Title: XP_020933437.1 – elongation factor 1-alpha 2, Sus scrofa

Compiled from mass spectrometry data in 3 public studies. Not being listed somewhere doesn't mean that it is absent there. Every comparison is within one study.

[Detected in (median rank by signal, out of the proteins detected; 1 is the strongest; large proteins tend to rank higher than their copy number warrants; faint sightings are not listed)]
skeletal muscle (upper arm) — rank 40 of 1600 (1 study)
skeletal muscle (thigh) — rank 45 of 1700 (1 study)
skeletal muscle — rank 68 of 1800 (2 studies, 67 to 68)
triceps brachii muscle — rank 55 of 950 (1 study)
biceps femoris muscle — rank 58 of 910 (1 study)
heart — rank 72 of 1300 (2 studies, 49 to 94)
muscle satellite cells — rank 1300 of 2700 (1 study)

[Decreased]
DMD exon 52 deletion vs wild type, younger than 1 week — skeletal muscle of domestic pigs — 3x (n=4)